Late embryogenesis abundant protein 14 (LEA14) in Oryza sativa [Q94JF2]

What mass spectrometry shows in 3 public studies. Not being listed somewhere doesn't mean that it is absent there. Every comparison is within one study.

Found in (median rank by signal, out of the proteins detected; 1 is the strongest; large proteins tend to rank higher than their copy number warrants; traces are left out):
seedling	rank 2600 of 4200 (1 study)

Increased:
leaves of two-week-old hydroponically grown rice plants | 150 mM NaCl (12 h) vs untreated | 25-fold (n=3)

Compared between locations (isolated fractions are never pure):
Oryza sativa | seed vs leaf | 200-fold higher (n=3)